# orf19.10505 – Aminotran_5 domain-containing protein in Candida albicans [A0A1D8PCX5]

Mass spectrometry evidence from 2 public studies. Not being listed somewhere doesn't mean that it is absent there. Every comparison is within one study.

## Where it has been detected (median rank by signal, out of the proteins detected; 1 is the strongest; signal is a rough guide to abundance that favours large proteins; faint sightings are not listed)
- cultured cells  no. 660 of 3300 (1 study)
- bone marrow-derived macrophages (Mus musculus with Candida albicans)  no. 3800 of 9300 (1 study)

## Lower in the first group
- Spider medium vs YNB minimal medium — Candida albicans SC5314 cells — 3.3× (n=4)